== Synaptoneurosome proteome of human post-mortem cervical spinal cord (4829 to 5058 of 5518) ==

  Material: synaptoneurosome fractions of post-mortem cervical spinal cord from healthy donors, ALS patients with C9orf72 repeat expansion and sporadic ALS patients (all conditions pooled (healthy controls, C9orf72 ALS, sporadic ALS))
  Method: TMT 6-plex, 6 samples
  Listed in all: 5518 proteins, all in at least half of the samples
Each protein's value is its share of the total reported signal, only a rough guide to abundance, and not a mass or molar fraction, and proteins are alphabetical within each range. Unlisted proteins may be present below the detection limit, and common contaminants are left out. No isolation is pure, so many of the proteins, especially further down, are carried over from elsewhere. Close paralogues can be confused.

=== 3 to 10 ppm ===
Serine/threonine-protein kinase LMTK1 (AATK): annotated in: membrane and cytoplasm; Ankyrin repeat- and BTB/POZ domain-containing protein 3 (ABTB3): annotated in: membrane; Acetylcholinesterase (ACHE): annotated in: synapse and secreted; Alpha-actinin-2 (ACTN2): annotated in: cytoplasm and myofibril; Adenylate cyclase type 9 (ADCY9): annotated in: cell membrane; Adhesion G protein-coupled receptor L1 (ADGRL1): annotated in: cell membrane and cell projection; A-kinase anchor protein 6 (AKAP6): annotated in: sarcoplasmic reticulum and nucleus; A-kinase anchor protein 9 (AKAP9): annotated in: Golgi and cytoplasm; UDP-N-acetylglucosamine transferase subunit ALG14 (ALG14): annotated in: endoplasmic reticulum; Archaemetzincin-2 (AMZ2); Arf-GAP with Rho-GAP domain, ANK repeat and PH domain-containing protein 2 (ARAP2): annotated in: cytoplasm; Cotranscriptional regulator ARB2A (ARB2A): annotated in: nucleus and cytoplasm; Rho GTPase-activating protein 22 (ARHGAP22): annotated in: cytoplasm and nucleus; LisH domain-containing protein ARMC9 (ARMC9): annotated in: cytoplasm and cytoskeleton; Armadillo repeat-containing X-linked protein 4 (ARMCX4): annotated in: membrane; Asporin (ASPN): annotated in: secreted and extracellular space; Autophagy-related protein 101 (ATG101): annotated in: cytoplasm and preautophagosomal structure; Cysteine protease ATG4C (ATG4C): annotated in: cytoplasm.
5-azacytidine-induced protein 2 (AZI2): annotated in: cytoplasm; BRISC and BRCA1-A complex member 1 (BABAM1): annotated in: cytoplasm and nucleus; BBSome complex member BBS5 (BBS5): annotated in: cell projection and cilium membrane; Breast cancer anti-estrogen resistance protein 1 (BCAR1): annotated in: cell junction and focal adhesion; Dual E2 ubiquitin-conjugating enzyme/E3 ubiquitin-protein ligase BIRC6 (BIRC6): annotated in: Golgi and endosome; Bridge-like lipid transfer protein family member 3A (BLTP3A): annotated in: late endosome; BCL2/adenovirus E1B 19 kDa protein-interacting protein 3-like (BNIP3L): annotated in: nucleus and endoplasmic reticulum; BLOC-1-related complex subunit 6 (BORCS6): annotated in: lysosome; BTB/POZ domain-containing protein 8 (BTBD8): annotated in: cell projection and axon; Complement C1q subcomponent subunit C (C1QC): annotated in: secreted and cell surface; Complement C1s subcomponent (C1S): annotated in: secreted and cell surface; Complement C2 (C2): annotated in: secreted and cell surface; Uncharacterized protein C3orf38 (C3orf38); Complement component C6 (C6): annotated in: secreted and target cell membrane; UPF0415 protein C7orf25 (C7orf25); Voltage-dependent R-type calcium channel subunit alpha-1E (CACNA1E): annotated in: membrane; Voltage-dependent L-type calcium channel subunit beta-1 (CACNB1): annotated in: cell membrane and sarcolemma; Caspase-3 (CASP3): annotated in: cytoplasm.
Core-binding factor subunit beta (CBFB): annotated in: nucleus; Cyclin-dependent kinase inhibitor 1B (CDKN1B): annotated in: nucleus and cytoplasm; Centrosomal protein of 170 kDa protein B (CEP170B): annotated in: cytoplasm and cytoskeleton; Centrosomal protein of 44 kDa (CEP44): annotated in: cytoplasm and cytoskeleton; Ceramide transfer protein (CERT1): annotated in: cytoplasm and Golgi; Lipid scramblase CLPTM1L (CLPTM1L): annotated in: endoplasmic reticulum; Clavesin-1 (CLVS1): annotated in: Golgi and cytoplasmic vesicle; Conserved oligomeric Golgi complex subunit 5 (COG5): annotated in: cytoplasm and cytosol; Collagen alpha-5(IV) chain (COL4A5): annotated in: secreted and extracellular space; Copine-7 (CPNE7): annotated in: cytoplasm and nucleus; Protein crumbs homolog 2 (CRB2): annotated in: apical cell membrane and cytoplasm; Protein disulfide isomerase CRELD2 (CRELD2): annotated in: endoplasmic reticulum; D-ribitol-5-phosphate cytidylyltransferase (CRPPA): annotated in: cytoplasm and cytosol; Casein kinase I isoform gamma-1 (CSNK1G1): annotated in: cytoplasm; Cysteine and glycine-rich protein 2 (CSRP2): annotated in: nucleus; Cleavage stimulation factor subunit 2 tau variant (CSTF2T): annotated in: nucleus; CBP80/20-dependent translation initiation factor (CTIF): annotated in: cytoplasm and perinuclear region; Uncharacterized protein CXorf38 (CXorf38).
Cytochrome P450 2U1 (CYP2U1): annotated in: endoplasmic reticulum and microsome membrane; DAZ-associated protein 1 (DAZAP1): annotated in: cytoplasm and nucleus; Probable ATP-dependent RNA helicase DDX60 (DDX60): annotated in: cytoplasm; Peroxisomal 2,4-dienoyl-CoA reductase [(3E)-enoyl-CoA-producing] (DECR2): annotated in: peroxisome; DENN domain-containing protein 4B (DENND4B): annotated in: Golgi; Dehydrogenase/reductase SDR family member 13 (DHRS13): annotated in: secreted; Dedicator of cytokinesis protein 8 (DOCK8): annotated in: cytoplasm and cell membrane; Diphthine methyl ester synthase (DPH5); Dual specificity protein phosphatase 26 (DUSP26): annotated in: cytoplasm and nucleus; Segment polarity protein dishevelled homolog DVL-3 (DVL3): annotated in: cytoplasm; Protein ecdysoneless homolog (ECD): annotated in: cytoplasm and nucleus; Enoyl-CoA hydratase domain-containing protein 2, mitochondrial (ECHDC2): annotated in: mitochondrion; Ectonucleoside triphosphate diphosphohydrolase 3 (ENTPD3): annotated in: cell membrane; Endosomal transmembrane epsin interactor 1 (ENTREP1): annotated in: early endosome membrane and late endosome membrane; Ectopic P granules protein 5 homolog (EPG5): annotated in: cytoplasm and perinuclear region; Ephrin type-A receptor 4 (EPHA4): annotated in: cell membrane and cell projection; Protein FAM98C (FAM98C); FAST kinase domain-containing protein 2, mitochondrial (FASTKD2): annotated in: mitochondrion.
F-box only protein 44 (FBXO44); High affinity immunoglobulin epsilon receptor subunit gamma (FCER1G): annotated in: cell membrane; Fibroblast growth factor 13 (FGF13): annotated in: nucleus and cytoplasm; FGGY carbohydrate kinase domain-containing protein (FGGY); Folate receptor alpha (FOLR1): annotated in: cell membrane and apical cell membrane; FERM domain-containing protein 4B (FRMD4B/FRMD4A): annotated in: cytoplasm and cytoskeleton; FERM and PDZ domain-containing protein 3 (FRMPD3); Secreted frizzled-related protein 3 (FRZB): annotated in: secreted; Gamma-aminobutyric acid type B receptor subunit 1 (GABBR1): annotated in: cell membrane and postsynaptic cell membrane; Gamma-aminobutyric acid receptor subunit beta-3 (GABRB3): annotated in: postsynaptic cell membrane and cell membrane; Polypeptide N-acetylgalactosaminyltransferase 15 (GALNT15): annotated in: Golgi; Glucose-fructose oxidoreductase domain-containing protein 1 (GFOD1): annotated in: secreted; Somatotropin (GH1): annotated in: secreted; Glomulin (GLMN); Glutamate receptor 1 (GRIA1): annotated in: cell membrane and endoplasmic reticulum; Gasdermin-A (GSDMA): annotated in: cytoplasm and perinuclear region; Histone deacetylase 1 (HDAC1): annotated in: nucleus; HLA class II histocompatibility antigen, DQ beta 1 chain (HLA-DQB1): annotated in: cell membrane and endoplasmic reticulum.
3 beta-hydroxysteroid dehydrogenase type 7 (HSD3B7): annotated in: endoplasmic reticulum; Basement membrane-specific heparan sulfate proteoglycan core protein (HSPG2): annotated in: secreted and extracellular space; Protein-S-isoprenylcysteine O-methyltransferase (ICMT): annotated in: endoplasmic reticulum; Insulin-like growth factor 1 receptor (IGF1R): annotated in: cell membrane; Immunoglobulin superfamily member 11 (IGSF11): annotated in: cell membrane; Immunoglobulin superfamily member 21 (IGSF21): annotated in: postsynaptic cell membrane; IQ motif and SEC7 domain-containing protein 2 (IQSEC2): annotated in: cytoplasm; Insulin receptor substrate 2 (IRS2): annotated in: cytoplasm and cytosol; Influenza virus NS1A-binding protein (IVNS1ABP): annotated in: cytoplasm and cytoskeleton; Jupiter microtubule associated homolog 1 (JPT1): annotated in: nucleus and cytoplasm; Kelch repeat and BTB domain-containing protein 3 (KBTBD3); BTB/POZ domain-containing protein KCTD3 (KCTD3): annotated in: cell membrane; BTB/POZ domain-containing protein KCTD4 (KCTD4); Ketohexokinase (KHK); Uncharacterized protein KIAA2013 (KIAA2013): annotated in: membrane; Neutrophil gelatinase-associated lipocalin (LCN2): annotated in: secreted and cytoplasmic granule lumen; Lipid droplet-associated hydrolase (LDAH): annotated in: lipid droplet and endoplasmic reticulum; Lipase maturation factor 1 (LMF1): annotated in: endoplasmic reticulum.
Leucine-rich repeat and calponin homology domain-containing protein 1 (LRCH1): annotated in: cytoplasm; Epididymis-specific alpha-mannosidase (MAN2B2): annotated in: secreted; Mitogen-activated protein kinase kinase kinase kinase 3 (MAP4K3); Multiple epidermal growth factor-like domains protein 9 (MEGF9): annotated in: membrane; Mesoderm-specific transcript homolog protein (MEST): annotated in: endoplasmic reticulum; ER membrane protein complex subunit 5 (MMGT1): annotated in: endoplasmic reticulum and Golgi; Modulator of apoptosis 1 (MOAP1): annotated in: cytoplasm and cytosol; Molybdenum cofactor biosynthesis protein 1 (MOCS1); Large ribosomal subunit protein mL49 (MRPL49): annotated in: mitochondrion; Large ribosomal subunit protein mL62 (MRPL58): annotated in: mitochondrion; Large ribosomal subunit protein mL66 (MRPS18A): annotated in: mitochondrion; Peptide chain release factor 1-like, mitochondrial (MTRF1L): annotated in: mitochondrion; RNA cytosine C(5)-methyltransferase NSUN2 (NSUN2): annotated in: nucleus and nucleolus; Cytosolic Fe-S cluster assembly factor NUBP2 (NUBP2): annotated in: nucleus and cytoplasm; ADP-ribose glycohydrolase OARD1 (OARD1): annotated in: nucleus and nucleoplasm; Membrane progestin receptor beta (PAQR8): annotated in: cell membrane; Protocadherin gamma-A3 (PCDHGA3/PCDHGA6/PCDHGA9/…): annotated in: cell membrane; Calmodulin regulator protein PCP4 (PCP4).
Proprotein convertase subtilisin/kexin type 6 (PCSK6): annotated in: secreted and endoplasmic reticulum; Programmed cell death protein 4 (PDCD4): annotated in: nucleus and cytoplasm; Peroxisomal targeting signal 2 receptor (PEX7): annotated in: cytoplasm and cytosol; Phagosome assembly factor 1 (PHAF1): annotated in: cytoplasm and preautophagosomal structure; Phosphatidylinositol 3-kinase regulatory subunit beta (PIK3R2); Phosphatidylserine decarboxylase proenzyme, mitochondrial (PISD): annotated in: mitochondrion and cytoplasm; Pleckstrin homology domain-containing family O member 2 (PLEKHO2); Phospholipid phosphatase 1 (PLPP1): annotated in: cell membrane and apical cell membrane; Pleiotropic regulator 1 (PLRG1): annotated in: nucleus; Phospholipid transfer protein (PLTP): annotated in: secreted and nucleus; Serine/threonine-protein phosphatase 4 catalytic subunit (PPP4C): annotated in: cytoplasm and nucleus; Protein kinase C theta type (PRKCQ): annotated in: cytoplasm and cell membrane; cAMP-dependent protein kinase catalytic subunit PRKX (PRKX): annotated in: cytoplasm and nucleus; Mitochondrial ribonuclease P catalytic subunit (PRORP): annotated in: mitochondrion; Polypyrimidine tract-binding protein 1 (PTBP1): annotated in: nucleus; tRNA pseudouridine synthase-like 1 (PUSL1); Glutamyl-tRNA(Gln) amidotransferase subunit A, mitochondrial (QRSL1): annotated in: mitochondrion; Rab11 family-interacting protein 2 (RAB11FIP2): annotated in: cell projection and phagocytic cup.
Ras-related protein Rab-39A (RAB39A): annotated in: cell membrane and cytoplasmic vesicle; DNA repair protein RAD50 (RAD50): annotated in: nucleus and chromosome; Ras association domain-containing protein 2 (RASSF2/RASSF4): annotated in: nucleus and cytoplasm; Receptor expression-enhancing protein 3 (REEP3): annotated in: endoplasmic reticulum; Receptor expression-enhancing protein 6 (REEP6): annotated in: endoplasmic reticulum and cytoplasmic vesicle; Protein RER1 (RER1): annotated in: Golgi; Blood group Rh(D) polypeptide (RHD/RHCE): annotated in: cell membrane; Regulating synaptic membrane exocytosis protein 3 (RIMS3): annotated in: synapse; Replication protein A 32 kDa subunit (RPA2): annotated in: nucleus and pml body; RNA polymerase II-associated protein 3 (RPAP3); Putative uncharacterized protein RPP38-DT (RPP38-DT): annotated in: membrane; Regulation of nuclear pre-mRNA domain-containing protein 1A (RPRD1A): annotated in: nucleus; Small ribosomal subunit protein eS4, Y isoform 1 (RPS4Y1); Protein S100-A2 (S100A2); Sphingosine 1-phosphate receptor 1 (S1PR1): annotated in: cell membrane and endosome; Sodium channel protein type 1 subunit alpha (SCN1A): annotated in: cell membrane; Secernin-3 (SCRN3); Syndecan-2 (SDC2): annotated in: membrane.
Semaphorin-4B (SEMA4B): annotated in: membrane; O-phosphoseryl-tRNA(Sec) selenium transferase (SEPSECS): annotated in: cytoplasm; Protein SERAC1 (SERAC1): annotated in: mitochondrion and endoplasmic reticulum; Splicing factor 3B subunit 2 (SF3B2): annotated in: nucleus; Protein Shroom4 (SHROOM4): annotated in: cytoplasm and cytoskeleton; Sigma non-opioid intracellular receptor 1 (SIGMAR1): annotated in: nucleus and cytoplasmic vesicle; Nucleotide exchange factor SIL1 (SIL1): annotated in: endoplasmic reticulum; Signal-induced proliferation-associated 1-like protein 1 (SIPA1L1): annotated in: cytoplasm and cytoskeleton; Na(+)/dicarboxylate cotransporter 3 (SLC13A3): annotated in: cell membrane; Na(+)/citrate cotransporter (SLC13A5): annotated in: cell membrane; Solute carrier family 15 member 4 (SLC15A4): annotated in: lysosome and endosome membrane; Peroxisomal membrane protein PMP34 (SLC25A17): annotated in: cytoplasm and peroxisome; Mitochondrial 2-oxodicarboxylate carrier (SLC25A21): annotated in: mitochondrion; Solute carrier family 25 member 32 (SLC25A32): annotated in: mitochondrion; Solute carrier family 25 member 35 (SLC25A35): annotated in: mitochondrion; Solute carrier family 41 member 3 (SLC41A3): annotated in: mitochondrion; Sodium/hydrogen exchanger 7 (SLC9A7): annotated in: Golgi and recycling endosome membrane; SLIT and NTRK-like protein 2 (SLITRK2): annotated in: membrane and cell membrane.
SWI/SNF-related matrix-associated actin-dependent regulator of chromatin subfamily A member 1 (SMARCA1): annotated in: nucleus and chromosome; Nonsense-mediated mRNA decay factor SMG8 (SMG8); Sorting nexin-14 (SNX14): annotated in: lysosome and late endosome membrane; Squalene monooxygenase (SQLE): annotated in: microsome membrane and endoplasmic reticulum; Serine/arginine-rich splicing factor 5 (SRSF5): annotated in: nucleus; Serine/threonine-protein kinase 32C (STK32C); Serine/threonine-protein kinase 33 (STK33): annotated in: cytoplasm and cytoskeleton; Syntaxin-17 (STX17): annotated in: endoplasmic reticulum and smooth endoplasmic reticulum membrane; Tyrosine-protein kinase SYK (SYK): annotated in: cell membrane and cytoplasm; Synergin gamma (SYNRG): annotated in: cytoplasm and Golgi; KICSTOR complex protein SZT2 (SZT2): annotated in: lysosome and peroxisome; Deoxyribonuclease TATDN3 (TATDN3): annotated in: nucleus; TBC1 domain family member 1 (TBC1D1): annotated in: nucleus; TBC1 domain family member 23 (TBC1D23): annotated in: Golgi and cytoplasmic vesicle; TRPM8 channel-associated factor 1 (TCAF1): annotated in: cell membrane; Ribosome quality control complex subunit TCF25 (TCF25): annotated in: nucleus and cytoplasm; Telomere length regulation protein TEL2 homolog (TELO2): annotated in: cytoplasm and membrane; Dimethyladenosine transferase 2, mitochondrial (TFB2M): annotated in: mitochondrion.
Tyrosine 3-monooxygenase (TH): annotated in: cytoplasm and perinuclear region; THUMP domain-containing protein 1 (THUMPD1); Rho guanine nucleotide exchange factor TIAM1 (TIAM1): annotated in: cell junction and cell membrane; Mitochondrial import inner membrane translocase subunit Tim17-B (TIMM17B): annotated in: mitochondrion; Transmembrane emp24 domain-containing protein 5 (TMED5): annotated in: endoplasmic reticulum and Golgi; Transmembrane protein 176B (TMEM176B): annotated in: nucleus; Transmembrane protein 186 (TMEM186): annotated in: mitochondrion; DNA topoisomerase 1 (TOP1): annotated in: nucleus and nucleolus; Torsin-1B (TOR1B): annotated in: endoplasmic reticulum and nucleus; TNF receptor-associated factor 6 (TRAF6): annotated in: cytoplasm and cell cortex; E3 ubiquitin-protein ligase TRIM47 (TRIM47): annotated in: cytoplasm and nucleus; Tetratricopeptide repeat protein 38 (TTC38); Tetratricopeptide repeat protein 5 (TTC5): annotated in: nucleus and cytoplasm; Ubiquitin-like modifier-activating enzyme 7 (UBA7): annotated in: cytoplasm and nucleus; Ubiquitin-conjugating enzyme E2 J1 (UBE2J1): annotated in: endoplasmic reticulum; UBX domain-containing protein 2B (UBXN2B): annotated in: nucleus and cytoplasm; Protein unc-13 homolog B (UNC13B): annotated in: cytoplasm and membrane; Protein unc-13 homolog C (UNC13C): annotated in: cytoplasm and membrane.
Netrin receptor UNC5B (UNC5B): annotated in: cell membrane and membrane raft; Uracil phosphoribosyltransferase homolog (UPRT): annotated in: cytoplasm and nucleus; Ubiquitin carboxyl-terminal hydrolase 25 (USP25): annotated in: cytoplasm and nucleus; Ubiquitin carboxyl-terminal hydrolase 30 (USP30): annotated in: mitochondrion; UV radiation resistance-associated gene protein (UVRAG): annotated in: late endosome and lysosome; Vezatin (VEZT): annotated in: cell membrane and cell projection; V-set and transmembrane domain-containing protein 4 (VSTM4): annotated in: secreted and cell membrane; Vesicle transport through interaction with t-SNAREs homolog 1A (VTI1A): annotated in: cytoplasmic vesicle and Golgi; WD repeat-containing protein 5 (WDR5): annotated in: nucleus; Ubiquitin thioesterase OTU1 (YOD1): annotated in: cytoplasm; Palmitoyltransferase ZDHHC14 (ZDHHC14): annotated in: endoplasmic reticulum and Golgi; Palmitoyltransferase ZDHHC17 (ZDHHC17): annotated in: Golgi and cytoplasmic vesicle membrane; Zinc finger protein 185 (ZNF185): annotated in: cytoplasm and cytoskeleton; E3 ubiquitin-protein ligase ZNRF2 (ZNRF2): annotated in: endosome membrane and lysosome.